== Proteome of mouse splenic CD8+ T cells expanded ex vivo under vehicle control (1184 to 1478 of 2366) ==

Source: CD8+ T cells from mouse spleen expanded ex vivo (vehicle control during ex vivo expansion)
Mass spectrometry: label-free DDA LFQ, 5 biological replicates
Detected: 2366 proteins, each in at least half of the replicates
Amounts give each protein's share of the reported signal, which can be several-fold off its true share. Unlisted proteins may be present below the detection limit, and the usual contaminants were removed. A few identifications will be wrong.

rank	gene	name	abundance (ppm)	detected in
1184	Lypla1	Acyl-protein thioesterase 1	57	5/5
1185	Ciapin1	Anamorsin	56	5/5
1186	Polr2h	DNA-directed RNA polymerases I, II, and III subunit RPABC3	56	5/5
1187	Gnl3	Guanine nucleotide-binding protein-like 3	56	5/5
1188	Rab14	Ras-related protein Rab-14	56	5/5
1189	Stk26	Serine/threonine-protein kinase 26	56	5/5
1190	Luc7l3	Luc7-like protein 3	56	5/5
1191	Pld3	5'-3' exonuclease PLD3	56	5/5
1192	Nup214	Nuclear pore complex protein Nup214	56	5/5
1193	Ifi30	Gamma-interferon-inducible lysosomal thiol reductase	56	5/5
1194	Clint1	Clathrin interactor 1	55	5/5
1195	Pmm2	Phosphomannomutase 2	55	5/5
1196	Uqcrb	Cytochrome b-c1 complex subunit 7	55	5/5
1197	Prpsap1	Phosphoribosyl pyrophosphate synthase-associated protein 1	55	5/5
1198	Rhog	Rho-related GTP-binding protein RhoG	55	5/5
1199	Trmt6	tRNA (adenine(58)-N(1))-methyltransferase non-catalytic subunit TRM6	55	4/5
1200	Crkl	Crk-like protein	55	5/5
1201	Ndufa8	NADH dehydrogenase [ubiquinone] 1 alpha subcomplex subunit 8	55	5/5
1202	Zyx	Zyxin	55	5/5
1203	Ccdc88b	Coiled-coil domain-containing protein 88B	55	5/5
1204	Nckap1l	Nck-associated protein 1-like	55	5/5
1205	Bcat2	Branched-chain-amino-acid aminotransferase, mitochondrial	55	5/5
1206	Gtf2f2	General transcription factor IIF subunit 2	55	5/5
1207	Arpc5l	Actin-related protein 2/3 complex subunit 5-like protein	54	5/5
1208	Dnpep	Aspartyl aminopeptidase	54	5/5
1209	Bop1	Ribosome biogenesis protein BOP1	54	5/5
1210	Bdh1	D-beta-hydroxybutyrate dehydrogenase, mitochondrial	54	5/5
1211	Xrn2	5'-3' exoribonuclease 2	54	5/5
1212	Prpsap2	Phosphoribosyl pyrophosphate synthase-associated protein 2	54	5/5
1213	Pfdn1	Prefoldin subunit 1	54	5/5
1214	Oga	Protein O-GlcNAcase	54	5/5
1215	Bola2	BolA-like protein 2	53	5/5
1216	Slc16a3	Monocarboxylate transporter 4	53	5/5
1217	Plin3	Perilipin-3	53	5/5
1218	Ppp1r14b	Protein phosphatase 1 regulatory subunit 14B	53	5/5
1219	Srp9	Signal recognition particle 9 kDa protein	53	5/5
1220	Mat2b	Methionine adenosyltransferase 2 subunit beta	53	5/5
1221	Papola	Poly(A) polymerase alpha	53	5/5
1222	Tmed7	Transmembrane emp24 domain-containing protein 7	53	5/5
1223	Smarce1	SWI/SNF-related matrix-associated actin-dependent regulator of chromatin subfamily E member 1	53	5/5
1224	Gnas	Guanine nucleotide-binding protein G(s) subunit alpha isoforms short	52	5/5
1225	Tiprl	TIP41-like protein	52	5/5
1226	Rad21	Double-strand-break repair protein rad21 homolog	52	5/5
1227	Malt1	Mucosa-associated lymphoid tissue lymphoma translocation protein 1 homolog	52	5/5
1228	Txndc12	Thioredoxin domain-containing protein 12	51	5/5
1229	Gzmd	Granzyme D	51	5/5
1230	Pacsin2	Protein kinase C and casein kinase substrate in neurons protein 2	51	5/5
1231	Atp5mg	ATP synthase F(0) complex subunit g, mitochondrial	51	5/5
1232	Bax	Apoptosis regulator BAX	51	5/5
1233	Lmnb2	Lamin-B2	51	5/5
1234	Fkbp2	Peptidyl-prolyl cis-trans isomerase FKBP2	51	5/5
1235	Def6	Differentially expressed in FDCP 6	51	5/5
1236	Ppp2r1b	Serine/threonine-protein phosphatase 2A 65 kDa regulatory subunit A beta isoform	51	5/5
1237	Spn	Leukosialin	51	5/5
1238	Dnttip2	Deoxynucleotidyltransferase terminal-interacting protein 2	51	5/5
1239	Chchd3	MICOS complex subunit Mic19	51	5/5
1240	Cox17	Cytochrome c oxidase copper chaperone	51	5/5
1241	Acads	Short-chain specific acyl-CoA dehydrogenase, mitochondrial	50	5/5
1242	Cnpy2	Protein canopy homolog 2	50	5/5
1243	Parp9	Protein mono-ADP-ribosyltransferase PARP9	50	5/5
1244	Rnmt	mRNA cap guanine-N(7) methyltransferase	50	5/5
1245	Tial1	Nucleolysin TIAR	50	5/5
1246	Pdap1	28 kDa heat- and acid-stable phosphoprotein	50	5/5
1247	Pcyt2	Ethanolamine-phosphate cytidylyltransferase	50	5/5
1248	Phf5a	PHD finger-like domain-containing protein 5A	50	5/5
1249	Ipo4	Importin-4	50	5/5
1250	Ssu72	RNA polymerase II subunit A C-terminal domain phosphatase SSU72	50	5/5
1251	Srcap	Snf2-related CREBBP activator protein	50	4/5
1252	Ehd1	EH domain-containing protein 1	50	5/5
1253	Rab8a	Ras-related protein Rab-8A	50	5/5
1254	Git2	ARF GTPase-activating protein GIT2	49	5/5
1255	Arhgef2	Rho guanine nucleotide exchange factor 2	49	5/5
1256	Rnaseh2a	Ribonuclease H2 subunit A	49	5/5
1257	Xpo5	Exportin-5	49	5/5
1258	Sf3b4	Splicing factor 3B subunit 4	49	5/5
1259	Tsnax	Translin-associated protein X	49	5/5
1260	Uba6	Ubiquitin-like modifier-activating enzyme 6	49	5/5
1261	Ppt1	Palmitoyl-protein thioesterase 1	49	5/5
1262	Nifk	MKI67 FHA domain-interacting nucleolar phosphoprotein	49	5/5
1263	Slc2a1	Solute carrier family 2, facilitated glucose transporter member 1	49	5/5
1264	Ppie	Peptidyl-prolyl cis-trans isomerase E	49	5/5
1265	Trbc1	T-cell receptor beta-1 chain C region	48	5/5
1266	Ctbp1	C-terminal-binding protein 1	48	5/5
1267	Dync1li1	Cytoplasmic dynein 1 light intermediate chain 1	48	5/5
1268	Idh3b	Isocitrate dehydrogenase	48	5/5
1269	U2surp	U2 snRNP-associated SURP motif-containing protein	48	5/5
1270	Ap3b1	AP-3 complex subunit beta-1	48	5/5
1271	Ada	Adenosine deaminase	48	5/5
1272	Eml2	Echinoderm microtubule-associated protein-like 2	48	5/5
1273	Sucla2	Succinate--CoA ligase [ADP-forming] subunit beta, mitochondrial	48	5/5
1274	Lsm5	U6 snRNA-associated Sm-like protein LSm5	48	3/5
1275	Gmds	GDP-mannose 4,6 dehydratase	48	5/5
1276	Psmg1	Proteasome assembly chaperone 1	48	5/5
1277	Riox2	Ribosomal oxygenase 2	48	5/5
1278	Fyb1	FYN-binding protein 1	47	5/5
1279	Ctnnbl1	Beta-catenin-like protein 1	47	5/5
1280	Plcg1	1-phosphatidylinositol 4,5-bisphosphate phosphodiesterase gamma-1	47	5/5
1281	Hnrnpr	Heterogeneous nuclear ribonucleoprotein Q	47	5/5
1282	Trafd1	TRAF-type zinc finger domain-containing protein 1	47	4/5
1283	Naxe	NAD(P)H-hydrate epimerase	47	5/5
1284	Agfg1	Arf-GAP domain and FG repeat-containing protein 1	47	5/5
1285	Nup50	Nuclear pore complex protein Nup50	47	5/5
1286	Ndufs3	NADH dehydrogenase [ubiquinone] iron-sulfur protein 3, mitochondrial	47	5/5
1287	Cops5	COP9 signalosome complex subunit 5	47	5/5
1288	Gnpda1	Glucosamine-6-phosphate deaminase 1	47	5/5
1289	Ndufv1	NADH dehydrogenase [ubiquinone] flavoprotein 1, mitochondrial	47	5/5
1290	Cbx1	Chromobox protein homolog 1	47	5/5
1291	Ncapg	Non-SMC condensin I complex, subunit G	47	5/5
1292	Snrpb2	U2 small nuclear ribonucleoprotein B''	46	5/5
1293	Eif1ax	Eukaryotic translation initiation factor 1A, X-chromosomal	46	5/5
1294	Ogfr	Opioid growth factor receptor	46	5/5
1295	Slc2a3	Solute carrier family 2, facilitated glucose transporter member 3	46	5/5
1296	Cwc15	Spliceosome-associated protein CWC15 homolog	46	5/5
1297	Sod1	Superoxide dismutase [Cu-Zn]	46	5/5
1298	Foxk1	Forkhead box protein K1	46	5/5
1299	Pck2	Phosphoenolpyruvate carboxykinase [GTP], mitochondrial	46	5/5
1300	Polr2c	DNA-directed RNA polymerase II subunit RPB3	46	5/5
1301	Hdac7	Histone deacetylase 7	45	5/5
1302	Cops3	COP9 signalosome complex subunit 3	45	5/5
1303	Hsd17b4	Peroxisomal multifunctional enzyme type 2	45	5/5
1304	Stoml2	Stomatin-like protein 2, mitochondrial	45	5/5
1305	Nbeal2	Neurobeachin-like protein 2	45	5/5
1306	Bud31	Protein BUD31 homolog	45	5/5
1307	Ripk1	Receptor-interacting serine/threonine-protein kinase 1	45	5/5
1308	Ptpn2	Tyrosine-protein phosphatase non-receptor type 2	45	5/5
1309	Trnt1	CCA tRNA nucleotidyltransferase 1, mitochondrial	45	5/5
1310	Pold2	DNA polymerase delta subunit 2	44	5/5
1311	Dnajc3	DnaJ homolog subfamily C member 3	44	5/5
1312	Rprd1b	Regulation of nuclear pre-mRNA domain-containing protein 1B	44	5/5
1313	Rdx	Radixin	44	5/5
1314	Kif15	Kinesin-like protein KIF15	44	5/5
1315	Rab2a/Rab2b	Ras-related protein Rab-2A	44	5/5
1316	Prps1l1	ribose-phosphate diphosphokinase	44	4/5
1317	Acadvl	Very long-chain specific acyl-CoA dehydrogenase, mitochondrial	44	5/5
1318	Hdgfl2	Hepatoma-derived growth factor-related protein 2	44	5/5
1319	Map4	Microtubule-associated protein 4	44	5/5
1320	Septin3	Neuronal-specific septin-3	43	5/5
1321	Wnk1	Serine/threonine-protein kinase WNK1	43	5/5
1322	Zc3hav1	Zinc finger CCCH-type antiviral protein 1	43	5/5
1323	Arih1	E3 ubiquitin-protein ligase ARIH1	43	5/5
1324	Sar1b	Small COPII coat GTPase SAR1B	43	5/5
1325	Arsb	Arylsulfatase B	43	5/5
1326	Supt6h	Transcription elongation factor SPT6	43	5/5
1327	Rwdd1	RWD domain-containing protein 1	43	5/5
1328	Sap18	Histone deacetylase complex subunit SAP18	43	5/5
1329	Ythdf2	YTH domain-containing family protein 2	43	5/5
1330	Hmgb3	High mobility group protein B3	43	5/5
1331	Zpr1	Zinc finger protein ZPR1	43	5/5
1332	Snx9	Sorting nexin-9	43	5/5
1333	Smarcc2	SWI/SNF complex subunit SMARCC2	42	5/5
1334	Pqbp1	Polyglutamine-binding protein 1	42	5/5
1335	Nup107	Nuclear pore complex protein Nup107	42	5/5
1336	Cbr1	Carbonyl reductase [NADPH] 1	42	5/5
1337	Akt1	RAC-alpha serine/threonine-protein kinase	42	5/5
1338	Rae1	mRNA export factor	42	5/5
1339	Sf3b6	Splicing factor 3B subunit 6	42	5/5
1340	Wdr18	WD repeat-containing protein 18	42	5/5
1341	Pfdn5	Prefoldin subunit 5	42	5/5
1342	Cox7a2	Cytochrome c oxidase subunit 7A2, mitochondrial	42	4/5
1343	Rpia	Ribose-5-phosphate isomerase	42	5/5
1344	Pgp	Glycerol-3-phosphate phosphatase	42	5/5
1345	Ncaph	Condensin complex subunit 2	41	5/5
1346	Srp54	Signal recognition particle subunit SRP54	41	5/5
1347	Mrto4	mRNA turnover protein 4 homolog	41	5/5
1348	Nmi	N-myc-interactor	41	5/5
1349	Hnrnph2	Heterogeneous nuclear ribonucleoprotein H2	41	5/5
1350	Wasf2	Actin-binding protein WASF2	41	5/5
1351	Gna13	Guanine nucleotide-binding protein subunit alpha-13	41	5/5
1352	Elp1	Elongator complex protein 1	41	5/5
1353	Scfd1	Sec1 family domain-containing protein 1	41	5/5
1354	Irgm1	Immunity-related GTPase family M protein 1	40	5/5
1355	Aco1	Cytoplasmic aconitate hydratase	40	5/5
1356	Crlf3	Cytokine receptor-like factor 3	40	5/5
1357	Rab10	Ras-related protein Rab-10	40	5/5
1358	Trpv2	Transient receptor potential cation channel subfamily V member 2	40	5/5
1359	Pdxk	Pyridoxal kinase	40	5/5
1360	Atad2	ATPase family AAA domain-containing protein 2	40	5/5
1361	Rbm17	Splicing factor 45	40	5/5
1362	Tmed9	Transmembrane emp24 domain-containing protein 9	40	5/5
1363	Ptprcap	Protein tyrosine phosphatase receptor type C-associated protein	40	5/5
1364	Glg1	Golgi apparatus protein 1	40	5/5
1365	Ppp3ca	Protein phosphatase 3 catalytic subunit alpha	40	5/5
1366	Man2b1	Lysosomal alpha-mannosidase	40	5/5
1367	Psmd9	26S proteasome non-ATPase regulatory subunit 9	40	5/5
1368	Gzmg	Granzyme G	40	5/5
1369	Srsf9	Serine/arginine-rich splicing factor 9	40	5/5
1370	Wdr75	WD repeat-containing protein 75	40	5/5
1371	Grwd1	Glutamate-rich WD repeat-containing protein 1	39	5/5
1372	Ggh	Gamma-glutamyl hydrolase	39	5/5
1373	Gtf2f1	General transcription factor IIF subunit 1	39	5/5
1374	Parn	Poly(A)-specific ribonuclease PARN	39	5/5
1375	Gmppb	Mannose-1-phosphate guanylyltransferase catalytic subunit beta	39	5/5
1376	Arf6	ADP-ribosylation factor 6	39	5/5
1377	Rab5c	Ras-related protein Rab-5C	39	5/5
1378	Metap1	Methionine aminopeptidase 1	39	5/5
1379	Cast	Calpastatin	39	5/5
1380	Ebna1bp2	Probable rRNA-processing protein EBP2	39	5/5
1381	Nubp2	Cytosolic Fe-S cluster assembly factor NUBP2	39	5/5
1382	Htatsf1	17S U2 SnRNP complex component HTATSF1	39	5/5
1383	Lamp2	Lysosome-associated membrane glycoprotein 2	39	5/5
1384	Ppa2	Inorganic pyrophosphatase 2, mitochondrial	39	5/5
1385	Cd3g	T-cell surface glycoprotein CD3 gamma chain	39	5/5
1386	Tnpo3	Transportin-3	39	5/5
1387	Xpot	Exportin-T	39	5/5
1388	Suclg1	Succinate--CoA ligase [ADP/GDP-forming] subunit alpha, mitochondrial	38	5/5
1389	Sart3	Spliceosome associated factor 3, U4/U6 recycling protein	38	4/5
1390	Cstf1	Cleavage stimulation factor subunit 1	38	5/5
1391	QNG1	Queuosine 5'-phosphate N-glycosylase/hydrolase	38	5/5
1392	Iars2	Isoleucine--tRNA ligase, mitochondrial	38	5/5
1393	Nmral1	NmrA-like family domain-containing protein 1	38	5/5
1394	Emg1	Ribosomal RNA small subunit methyltransferase NEP1	38	5/5
1395	Anxa4	Annexin A4	38	5/5
1396	Birc6	Dual E2 ubiquitin-conjugating enzyme/E3 ubiquitin-protein ligase BIRC6	38	5/5
1397	Picalm	Phosphatidylinositol-binding clathrin assembly protein	38	5/5
1398	Usp47	Ubiquitin carboxyl-terminal hydrolase 47	38	5/5
1399	Bin1	Myc box-dependent-interacting protein 1	37	5/5
1400	Ilk	Scaffold protein ILK	37	5/5
1401	Irf2bp2	Interferon regulatory factor 2-binding protein 2	37	5/5
1402	Cnp	2',3'-cyclic-nucleotide 3'-phosphodiesterase	37	5/5
1403	Unc119b	Protein unc-119 homolog B	37	5/5
1404	Mdp1	Magnesium-dependent phosphatase 1	37	5/5
1405	Tomm34	Mitochondrial import receptor subunit TOM34	37	5/5
1406	Vps36	Vacuolar protein-sorting-associated protein 36	37	5/5
1407	Adrm1	Proteasomal ubiquitin receptor ADRM1	37	5/5
1408	Trip13	Pachytene checkpoint protein 2 homolog	37	5/5
1409	Hmgn5	High mobility group nucleosome-binding domain-containing protein 5	37	5/5
1410	Uhrf1	E3 ubiquitin-protein ligase UHRF1	37	5/5
1411	Rab27a	Ras-related protein Rab-27A	37	5/5
1412	Stat4	Signal transducer and activator of transcription 4	37	5/5
1413	Inpp5d	Phosphatidylinositol 3,4,5-trisphosphate 5-phosphatase 1	36	5/5
1414	Isoc1	Isochorismatase domain-containing protein 1	36	5/5
1415	Appl1	DCC-interacting protein 13-alpha	36	5/5
1416	Cbl	E3 ubiquitin-protein ligase CBL	36	5/5
1417	Ctps2	CTP synthase 2	36	5/5
1418	Exosc7	Exosome complex exonuclease RRP42	36	5/5
1419	Suclg2	Succinate--CoA ligase [GDP-forming] subunit beta, mitochondrial	36	5/5
1420	Gstt2	Glutathione S-transferase theta-2	36	5/5
1421	Tbl1xr1	F-box-like/WD repeat-containing protein TBL1XR1	36	5/5
1422	Gapvd1	GTPase-activating protein and VPS9 domain-containing protein 1	36	5/5
1423	H1-1	Histone H1.1	36	4/5
1424	Arid1a	AT-rich interactive domain-containing protein 1A	36	5/5
1425	Gpd1l	Glycerol-3-phosphate dehydrogenase 1-like protein	36	5/5
1426	Rbm22	Pre-mRNA-splicing factor RBM22	36	5/5
1427	Ppp1r8	Nuclear inhibitor of protein phosphatase 1	36	5/5
1428	Pxn	Paxillin	36	5/5
1429	Cnot2	CCR4-NOT transcription complex subunit 2	36	5/5
1430	Timm50	Mitochondrial import inner membrane translocase subunit TIM50	36	5/5
1431	Zw10	Centromere/kinetochore protein zw10 homolog	36	5/5
1432	Kdm3a	Lysine-specific demethylase 3A	36	5/5
1433	Lsm6	U6 snRNA-associated Sm-like protein LSm6	36	5/5
1434	Ap1g1	AP-1 complex subunit gamma-1	35	5/5
1435	Ubr4	E3 ubiquitin-protein ligase UBR4	35	5/5
1436	Lrrc40	Leucine-rich repeat-containing protein 40	35	5/5
1437	Ddx3y	ATP-dependent RNA helicase DDX3Y	35	4/5
1438	Ugp2	UTP--glucose-1-phosphate uridylyltransferase	35	5/5
1439	Rcsd1	CapZ-interacting protein	35	5/5
1440	Nol11	Nucleolar protein 11	35	5/5
1441	Dnajb1	DnaJ homolog subfamily B member 1	35	5/5
1442	Lman2	Vesicular integral-membrane protein VIP36	35	5/5
1443	Sympk	Symplekin	35	5/5
1444	Gtpbp4	GTP-binding protein 4	35	5/5
1445	Mphosph10	U3 small nucleolar ribonucleoprotein protein MPP10	35	5/5
1446	Cfdp1	Craniofacial development protein 1	35	5/5
1447	Cnot9	CCR4-NOT transcription complex subunit 9	35	5/5
1448	Cd8b	T-cell surface glycoprotein CD8 beta chain	35	5/5
1449	Prrc2c	Protein PRRC2C	34	5/5
1450	Tra2a	Transformer-2 protein homolog alpha	34	5/5
1451	Nhp2	H/ACA ribonucleoprotein complex subunit 2	34	5/5
1452	Galk2	N-acetylgalactosamine kinase	34	5/5
1453	Ngly1	Peptide-N(4)-(N-acetyl-beta-glucosaminyl)asparagine amidase	34	5/5
1454	Polr2b	DNA-directed RNA polymerase II subunit RPB2	34	5/5
1455	Rnps1	RNA-binding protein with serine-rich domain 1	34	5/5
1456	Ppil1	Peptidyl-prolyl cis-trans isomerase-like 1	34	5/5
1457	Nup88	Nuclear pore complex protein Nup88	34	5/5
1458	Rcc1	Regulator of chromosome condensation	34	5/5
1459	Ints3	Integrator complex subunit 3	34	5/5
1460	Arhgap30	Rho GTPase-activating protein 30	34	5/5
1461	Tbc1d15	TBC1 domain family member 15	34	5/5
1462	Timm9	Mitochondrial import inner membrane translocase subunit Tim9	34	5/5
1463	Eif2a	Eukaryotic translation initiation factor 2A	34	5/5
1464	Ints7	Integrator complex subunit 7	34	5/5
1465	Xpo7	Exportin-7	34	5/5
1466	Eif4e3	Eukaryotic translation initiation factor 4E type 3	34	5/5
1467	Gnpnat1	Glucosamine 6-phosphate N-acetyltransferase	34	5/5
1468	Atp6v1f	V-type proton ATPase subunit F	34	5/5
1469	Pds5a	Sister chromatid cohesion protein PDS5 homolog A	34	5/5
1470	Rfc3	Replication factor C subunit 3	34	5/5
1471	Phpt1	14 kDa phosphohistidine phosphatase	33	5/5
1472	Plpbp	Pyridoxal phosphate homeostasis protein	33	5/5
1473	Hmbs	Porphobilinogen deaminase	33	5/5
1474	Cyb5b	Cytochrome b5 type B	33	5/5
1475	Ubqln1	Ubiquilin-1	33	4/5
1476	Cmas	N-acylneuraminate cytidylyltransferase	33	5/5
1477	Add3	Gamma-adducin	33	5/5
1478	Atp5mf	ATP synthase F(0) complex subunit f, mitochondrial	33	5/5